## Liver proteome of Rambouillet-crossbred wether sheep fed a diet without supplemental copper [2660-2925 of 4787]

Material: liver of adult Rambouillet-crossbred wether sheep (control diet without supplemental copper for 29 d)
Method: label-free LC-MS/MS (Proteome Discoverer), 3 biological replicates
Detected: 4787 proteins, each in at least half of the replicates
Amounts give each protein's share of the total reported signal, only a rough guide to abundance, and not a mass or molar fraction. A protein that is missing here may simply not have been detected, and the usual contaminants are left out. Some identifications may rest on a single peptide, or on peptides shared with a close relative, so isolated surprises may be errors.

UBE3A (Ubiquitin-protein ligase E3A) — 9.7 ppm
JEQ12_002495 (Synaptogyrin) — 9.7 ppm
JEQ12_009550 (sphingosine N-acyltransferase) — 9.7 ppm
LOC101122262 (PrdX deacylase domain-containing protein 1) — 9.7 ppm
JEQ12_004966 (Roadblock/LAMTOR2 domain-containing protein) — 9.7 ppm
W5PZU1 (Selenoprotein F) — 9.7 ppm
NCSTN (Nicastrin) — 9.7 ppm
USP7 (Ubiquitin carboxyl-terminal hydrolase 7) — 9.6 ppm
JEQ12_002081 (NHL repeat-containing protein 3) — 9.6 ppm
TRA2B (Transformer 2 beta homolog) — 9.6 ppm
SMAP2 (Small ArfGAP2) — 9.6 ppm
JEQ12_012028 (CR032 protein) — 9.6 ppm
JEQ12_012663 (Procollagen C-endopeptidase enhancer 1) — 9.6 ppm
ARHGAP35 (Rho GTPase activating protein 35) — 9.6 ppm
PAFAH1B3 (Platelet activating factor acetylhydrolase 1b catalytic subunit 3) — 9.6 ppm
JEQ12_007638 (IF rod domain-containing protein) — 9.6 ppm
JEQ12_010968 (Uncharacterized protein) — 9.6 ppm
JEQ12_010033 (Replication protein A C-terminal domain-containing protein) — 9.5 ppm
MOB1A (MOB kinase activator 1A) — 9.5 ppm
JEQ12_017460 (UDP-glucuronosyltransferase) — 9.5 ppm, detected in 2 of 3
JEQ12_008407 (ADF-H domain-containing protein) — 9.5 ppm
SGSH (N-sulfoglucosamine sulfohydrolase) — 9.5 ppm
JEQ12_003773 (B3/B4 tRNA-binding domain-containing protein) — 9.5 ppm
JEQ12_002707 (Uncharacterized protein) — 9.5 ppm
JEQ12_013492 (Endophilin-B2) — 9.5 ppm
W5NXM1 (Alpha-2-macroglobulin domain-containing protein) — 9.5 ppm
JEQ12_015101 (Haloacid dehalogenase-like hydrolase domain-containing 5) — 9.5 ppm
OAT (Ornithine aminotransferase) — 9.5 ppm
JEQ12_005257 (Signal-induced proliferation-associated 1-like protein 3) — 9.5 ppm
SRP19 (Signal recognition particle 19 kDa protein) — 9.5 ppm
JEQ12_012622 (Uncharacterized protein) — 9.4 ppm
JEQ12_014205 (Small ribosomal subunit protein uS5m) — 9.4 ppm
JEQ12_014779 (Uncharacterized protein) — 9.4 ppm
NHLRC2 (NHL repeat containing 2) — 9.4 ppm
JEQ12_000816 (Cathepsin K) — 9.4 ppm
FAM241B (Family with sequence similarity 241 member B) — 9.4 ppm
JEQ12_006018 (Fatty acid hydroxylase domain-containing protein) — 9.4 ppm
D2HGDH (D-2-hydroxyglutarate dehydrogenase) — 9.4 ppm
JEQ12_004469 (Cytosol aminopeptidase domain-containing protein) — 9.4 ppm
JEQ12_000130 (Protein argonaute-4) — 9.3 ppm
JEQ12_009572 (RNA helicase) — 9.3 ppm
JEQ12_016735 (Peptidase S1 domain-containing protein) — 9.3 ppm
IGBP1 (Immunoglobulin binding protein 1) — 9.3 ppm
FLT1 (receptor protein-tyrosine kinase) — 9.3 ppm
MRPS23 (Mitochondrial ribosomal protein S23) — 9.3 ppm
W5P9T4 (Uncharacterized protein) — 9.3 ppm
W5NRI1 (Alpha-2-macroglobulin bait region domain-containing protein) — 9.3 ppm
JEQ12_009844 (HP domain-containing protein) — 9.2 ppm
EMC8 (ER membrane protein complex subunit 8) — 9.2 ppm
JEQ12_017233 (inorganic diphosphatase) — 9.2 ppm
PPP6C (Serine/threonine-protein phosphatase) — 9.2 ppm
JEQ12_016065 (Pyroglutamyl-peptidase I) — 9.2 ppm
JEQ12_011743 (Uncharacterized protein) — 9.2 ppm
W5PEE1 (Interferon-induced transmembrane protein 3-like) — 9.2 ppm
JEQ12_008242 (Anoctamin) — 9.2 ppm
JEQ12_008893 (Myogenesis-regulating glycosidase) — 9.1 ppm
NDUFV2 (NADH dehydrogenase [ubiquinone] flavoprotein 2, mitochondrial) — 9.1 ppm
JEQ12_008597 (DNA repair protein complementing XP-C cells) — 9.1 ppm
JEQ12_014068 (3-oxo-5alpha-steroid 4-dehydrogenase (NADP(+))) — 9.1 ppm
B5A5A9 (Tapasin) — 9.1 ppm
PRKAR2B (Protein kinase cAMP-dependent type II regulatory subunit beta) — 9.1 ppm
JEQ12_004334 (Phosphatidate cytidylyltransferase) — 9.1 ppm
JEQ12_015978 (Extended synaptotagmin-2) — 9.1 ppm
HTATSF1 (HIV-1 Tat specific factor 1) — 9.1 ppm
JEQ12_007900 (Striatin N-terminal domain-containing protein) — 9 ppm
JEQ12_015933 (Ubiquitin-like domain-containing protein) — 9 ppm
PNPLA8 (Patatin like phospholipase domain containing 8) — 9 ppm
JEQ12_018061 (ER membrane protein complex subunit 7) — 9 ppm
SLC39A7 (Solute carrier family 39 member 7) — 9 ppm
COL6A5 (Collagen type VI alpha 5 chain) — 8.9 ppm
ARL1 (ADP-ribosylation factor-like 1) — 8.9 ppm
JEQ12_011237 (Sjoegren syndrome/scleroderma autoantigen 1) — 8.9 ppm
LOC101119629 (Protein HP-25 homolog 2) — 8.9 ppm
NUDT21 (Cleavage and polyadenylation specificity factor subunit 5) — 8.9 ppm
JEQ12_010273 (diphosphoinositol-polyphosphate diphosphatase) — 8.8 ppm
LOC101120889 (arylamine N-acetyltransferase) — 8.8 ppm
MRPS22 (Mitochondrial ribosomal protein S22) — 8.8 ppm
JEQ12_000137 (Uncharacterized protein) — 8.8 ppm
LOC101118606 (Cytochrome c oxidase assembly factor 1 homolog) — 8.8 ppm
JEQ12_005744 (Lysophospholipid acyltransferase 7) — 8.8 ppm
PRKAB1 (Protein kinase AMP-activated non-catalytic subunit beta 1) — 8.8 ppm
JEQ12_011705 (Uncharacterized protein) — 8.8 ppm
JEQ12_007535 (Glutathione hydrolase 5 proenzyme) — 8.8 ppm
JEQ12_017877 (CIDE-N domain-containing protein) — 8.8 ppm
JEQ12_010477 (Anaphylatoxin-like domain-containing protein) — 8.8 ppm
JEQ12_011584 (Polycystic kidney disease 2-like 1 protein) — 8.8 ppm
SLC38A4 (Solute carrier family 38 member 4) — 8.7 ppm
JEQ12_011364 (Nucleosome assembly protein 1-like 4) — 8.7 ppm
JEQ12_016473 (Dual specificity mitogen-activated protein kinase kinase 2) — 8.7 ppm
RANGAP1 (Ran GTPase activating protein 1) — 8.7 ppm
JEQ12_001426 (Protein disulfide-isomerase A5) — 8.7 ppm
JEQ12_005077 (V-type proton ATPase subunit) — 8.7 ppm
CD68 (CD68 molecule) — 8.6 ppm
MANBA (Beta-mannosidase) — 8.6 ppm
SPTAN1 (Spectrin alpha, non-erythrocytic 1) — 8.6 ppm
JEQ12_008539 (FYVE and coiled-coil domain-containing protein 1) — 8.6 ppm
JEQ12_001578 (Mitofusin-1) — 8.6 ppm
APOO (MICOS complex subunit) — 8.6 ppm
JEQ12_011206 (Non-specific serine/threonine protein kinase) — 8.6 ppm
RETN (Resistin) — 8.6 ppm
JEQ12_009195 (PWWP domain-containing protein) — 8.6 ppm
JEQ12_003693 (procollagen-lysine 5-dioxygenase) — 8.6 ppm
LOC443475 (Complement C3) — 8.6 ppm
ANPEP (Aminopeptidase) — 8.6 ppm
ND1 (NADH-ubiquinone oxidoreductase chain 1) — 8.6 ppm
DIS3L2 (DIS3-like exonuclease 2) — 8.6 ppm, detected in 2 of 3
JEQ12_001576 (Actin-like protein 6A) — 8.5 ppm
JEQ12_002471 (Ribose-phosphate pyrophosphokinase N-terminal domain-containing protein) — 8.5 ppm
JEQ12_009108 (Guanine deaminase) — 8.5 ppm
JEQ12_002340 (Coagulation factor X) — 8.5 ppm
LOC101105610 (Taurochenodeoxycholic 6 alpha-hydroxylase-like) — 8.5 ppm
JEQ12_004765 (Prefoldin subunit 4) — 8.5 ppm
JEQ12_000578 (Palmdelphin) — 8.5 ppm
JEQ12_011287 (Cathepsin F) — 8.5 ppm
JEQ12_008139 (Receptor protein-tyrosine kinase) — 8.5 ppm
JEQ12_013680 (Rho-related GTP-binding protein RhoB) — 8.5 ppm
JEQ12_005414 (Uncharacterized protein) — 8.5 ppm
JEQ12_011674 (Caspase-7) — 8.5 ppm
DQB1 (MHC class II) — 8.4 ppm
LOC101119895 (Protein HP-20 homolog) — 8.4 ppm
UBE2R2 (Ubiquitin conjugating enzyme E2 R2) — 8.4 ppm
PRKAA1 (Acetyl-CoA carboxylase kinase) — 8.4 ppm
JEQ12_000335 (Glutathione peroxidase) — 8.4 ppm
JEQ12_009377 (Ig-like domain-containing protein) — 8.4 ppm
LOC101120838 (60S ribosomal protein L10-like) — 8.4 ppm
CNN2 (Calponin) — 8.4 ppm
W5NRH2 (Anaphylatoxin-like domain-containing protein) — 8.4 ppm
VMA21 (Vacuolar ATPase assembly integral membrane protein VMA21) — 8.3 ppm
SNRPC (U1 small nuclear ribonucleoprotein C) — 8.3 ppm
JEQ12_004686 (BPTI/Kunitz inhibitor domain-containing protein) — 8.3 ppm
JEQ12_002970 (Uncharacterized protein) — 8.3 ppm
JEQ12_003117 (C-type lectin domain-containing protein) — 8.3 ppm, detected in 2 of 3
ND4 (NADH-ubiquinone oxidoreductase chain 4) — 8.3 ppm
W5PPU9 (LSM domain-containing protein) — 8.3 ppm
JEQ12_010143 (Endothelin-converting enzyme 1) — 8.3 ppm
COL14A1 (Collagen type XIV alpha 1 chain) — 8.3 ppm
JEQ12_005465 (Serine/threonine-protein kinase) — 8.3 ppm
KDELR1 (KDEL endoplasmic reticulum protein retention receptor 1) — 8.2 ppm
RALA (RAS like proto-oncogene A) — 8.2 ppm
JEQ12_005489 (Sulfotransferase) — 8.2 ppm
JEQ12_004368 (Small ribosomal subunit protein mS26) — 8.2 ppm
JEQ12_004681 (GPI transamidase component PIG-T) — 8.2 ppm
JEQ12_009838 (Anaphase-promoting complex subunit 4 WD40 domain-containing protein) — 8.2 ppm
TSPAN9 (Tetraspanin) — 8.2 ppm
JEQ12_009414 (Vitamin K-dependent protein C) — 8.2 ppm
USP10 (Ubiquitin carboxyl-terminal hydrolase) — 8.2 ppm
ATP6V1H (V-type proton ATPase subunit H) — 8.2 ppm
JEQ12_010191 (Protein-arginine deiminase) — 8.2 ppm
ABI1 (Abl interactor 1) — 8.2 ppm
JEQ12_007868 (Tyrosine-protein kinase) — 8.1 ppm
JEQ12_003987 (Uncharacterized protein) — 8.1 ppm
JEQ12_006521 (RRM domain-containing protein) — 8.1 ppm
W5QHU0 (NAD(P)(+)--arginine ADP-ribosyltransferase) — 8.1 ppm
JEQ12_015720 (Coatomer subunit gamma) — 8.1 ppm
JEQ12_002526 (Brain-specific angiogenesis inhibitor 1-associated protein 2) — 8.1 ppm
IPO7 (Importin 7) — 8.1 ppm
JEQ12_004184 (Cerebral dopamine neurotrophic factor) — 8.1 ppm
ND6 (NADH-ubiquinone oxidoreductase chain 6) — 8.1 ppm
ANGPTL3 (Angiopoietin like 3) — 8.1 ppm
W5Q1I4 (Aminotransferase class I/classII domain-containing protein) — 8.1 ppm
TRIAP1 (TP53 regulated inhibitor of apoptosis 1) — 8.1 ppm
JEQ12_016814 (Peptidase M23 domain-containing protein) — 8.1 ppm
DPAGT1 (UDP-N-acetylglucosamine--dolichyl-phosphate N-acetylglucosaminephosphotransferase) — 8 ppm
JEQ12_005202 (Peptidase S1 domain-containing protein) — 8 ppm
JEQ12_017005 (Uncharacterized protein) — 8 ppm
ATP7B (P-type Cu(+) transporter) — 8 ppm
JEQ12_015928 (ATP-binding cassette sub-family B member 8, mitochondrial) — 8 ppm
LOC101112930 (Beta-galactosidase) — 8 ppm
W5QDH6 — 8 ppm
JEQ12_016764 (40S ribosomal protein S15) — 8 ppm
JEQ12_001503 (Mannan-binding lectin serine protease 1) — 8 ppm
LAMA4 (Laminin subunit alpha 4) — 7.9 ppm
TOM1L1 (Target of myb1 like 1 membrane trafficking protein) — 7.9 ppm
JEQ12_002653 (ACB domain-containing protein) — 7.9 ppm
JEQ12_002073 (Vacuolar protein-sorting-associated protein 36) — 7.9 ppm
JEQ12_011322 (Uncharacterized protein) — 7.9 ppm
BAG6 (Large proline-rich protein BAG6) — 7.9 ppm
S100A16 (Protein S100) — 7.9 ppm
ITPA (Inosine triphosphate pyrophosphatase) — 7.8 ppm
SDCBP (Syndecan binding protein) — 7.8 ppm
JEQ12_010872 (Cysteine and histidine-rich domain-containing protein 1) — 7.8 ppm
CNN1 (Calponin-1) — 7.8 ppm
KANK2 (KN motif and ankyrin repeat domains 2) — 7.8 ppm
JEQ12_014727 (WASH complex subunit 3) — 7.8 ppm
MYH11 (Myosin heavy chain 11) — 7.8 ppm
GLA (Alpha-galactosidase) — 7.8 ppm
PAAF1 (Proteasomal ATPase associated factor 1) — 7.8 ppm
JEQ12_007066 (AH domain-containing protein) — 7.8 ppm
JEQ12_012411 (Eukaryotic elongation factor 2 kinase) — 7.7 ppm
POLR2J (RNA polymerase II subunit J) — 7.7 ppm
JEQ12_003526 (Ig-like domain-containing protein) — 7.7 ppm
JEQ12_010235 (ABC-type antigen peptide transporter) — 7.7 ppm
COG4 (Conserved oligomeric Golgi complex subunit 4) — 7.7 ppm
JEQ12_003791 (Prostamide/prostaglandin F synthase) — 7.7 ppm
JEQ12_002398 (CRIB domain-containing protein) — 7.6 ppm
PXN (Paxillin) — 7.6 ppm
STX5 (Syntaxin 5) — 7.6 ppm
JEQ12_014953 (Gamma-aminobutyric acid receptor-associated protein-like 1) — 7.6 ppm
JEQ12_012694 (Ig-like domain-containing protein) — 7.6 ppm
JEQ12_009995 (EF-hand domain-containing protein) — 7.6 ppm
EIF2B3 (Eukaryotic translation initiation factor 2B subunit gamma) — 7.6 ppm
UGGT1 (UDP-glucose glycoprotein glucosyltransferase 1) — 7.6 ppm
MOSPD2 (Motile sperm domain containing 2) — 7.6 ppm
JEQ12_000161 (Uncharacterized protein) — 7.6 ppm
GLB1L (Galactosidase beta 1 like) — 7.6 ppm
ARMC6 (Armadillo repeat containing 6) — 7.6 ppm
W5Q8P8 (c-Myc-binding protein) — 7.6 ppm
JEQ12_005186 (SUMO-activating enzyme subunit 2) — 7.6 ppm
JEQ12_011991 (Tubulin beta chain) — 7.6 ppm
JEQ12_000956 (Secretory carrier-associated membrane protein) — 7.5 ppm
JEQ12_012549 (Apoptosis-associated speck-like protein containing a CARD) — 7.5 ppm
JEQ12_016428 (Ran-binding protein 3) — 7.5 ppm
JEQ12_000911 (Integrator complex subunit 3 N-terminal domain-containing protein) — 7.5 ppm
ERAP2 (Aminopeptidase) — 7.5 ppm
JEQ12_017010 (Delta-sarcoglycan) — 7.5 ppm
USP47 (Ubiquitin carboxyl-terminal hydrolase 47) — 7.5 ppm
JEQ12_013682 (PX domain-containing protein) — 7.5 ppm
RNF14 (RBR-type E3 ubiquitin transferase) — 7.5 ppm
JEQ12_011338 (39S ribosomal protein L21, mitochondrial) — 7.5 ppm
JEQ12_011589 (Semaphorin-4G) — 7.5 ppm
JEQ12_001421 (Uncharacterized protein) — 7.5 ppm
JEQ12_016731 (Paralemmin-1) — 7.4 ppm
ZW10 (Zw10 kinetochore protein) — 7.4 ppm
W5PFE3 (vitamin-K-epoxide reductase (warfarin-sensitive)) — 7.4 ppm
JEQ12_003395 (Septin-type G domain-containing protein) — 7.4 ppm
JEQ12_000587 (RNA 3'-terminal-phosphate cyclase (ATP)) — 7.4 ppm
LOC106990122 (Dihydrodiol dehydrogenase 3-like) — 7.4 ppm
JEQ12_018837 (SMB domain-containing protein) — 7.4 ppm
MPP1 (55 kDa erythrocyte membrane protein) — 7.4 ppm
FAM98A (Family with sequence similarity 98 member A) — 7.4 ppm
JEQ12_007501 (Ig-like domain-containing protein) — 7.3 ppm
JEQ12_002941 (C-Jun-amino-terminal kinase-interacting protein 4) — 7.3 ppm
JEQ12_009936 (C2orf72-like C-terminal domain-containing protein) — 7.3 ppm
ST3GAL1 (ST3 beta-galactoside alpha-2,3-sialyltransferase 1) — 7.3 ppm
JEQ12_008080 (LBH domain-containing protein) — 7.3 ppm
JEQ12_013366 (Lipocalin/cytosolic fatty-acid binding domain-containing protein) — 7.3 ppm
POGLUT1 (Protein O-glucosyltransferase 1) — 7.3 ppm
SWAP70 (Switching B cell complex subunit SWAP70) — 7.3 ppm
JEQ12_006891 (Succinyl-CoA:3-ketoacid-coenzyme A transferase) — 7.3 ppm
JEQ12_009764 (Nucleolar protein 58) — 7.3 ppm
JEQ12_020207 (Uncharacterized protein) — 7.3 ppm
JEQ12_003721 (Ubiquitin conjugation factor E4) — 7.2 ppm
IFI30 (IFI30 lysosomal thiol reductase) — 7.2 ppm
JEQ12_003273 (NAD(+) hydrolase SARM1) — 7.2 ppm
NPTN (Neuroplastin) — 7.2 ppm
JEQ12_013807 (Amino acid transporter) — 7.2 ppm
JEQ12_015644 (Biliverdin reductase A) — 7.2 ppm
JEQ12_008163 (Dynein light intermediate chain) — 7.2 ppm
JEQ12_019124 (O-acyltransferase) — 7.2 ppm
CPSF6 (Cleavage and polyadenylation specificity factor subunit 6) — 7.2 ppm
CCDC22 (Coiled-coil domain-containing protein 22) — 7.2 ppm
JEQ12_007519 (Ig-like domain-containing protein) — 7.2 ppm
JEQ12_013649 (Rho-associated protein kinase) — 7.2 ppm
JEQ12_015531 (ELMO domain-containing protein) — 7.2 ppm
JEQ12_001162 (Intersectin-1) — 7.1 ppm
JEQ12_004178 (Optineurin) — 7.1 ppm
JEQ12_004479 (Z-binding domain-containing protein) — 7.1 ppm
DDX5 (Probable ATP-dependent RNA helicase DDX5) — 7.1 ppm
JEQ12_010308 (40S ribosomal protein S4) — 7.1 ppm
JEQ12_005921 (Interleukin-18) — 7.1 ppm
PITRM1 (Pitrilysin metalloproteinase 1) — 7.1 ppm
PEX3 (Peroxisomal assembly protein PEX3) — 7.1 ppm
JEQ12_009502 (Endoplasmic reticulum junction formation protein lunapark) — 7.1 ppm
JEQ12_004385 (Ig-like domain-containing protein) — 7 ppm
JEQ12_011290 (RRM domain-containing protein) — 7 ppm
MRPL22 (39S ribosomal protein L22, mitochondrial) — 7 ppm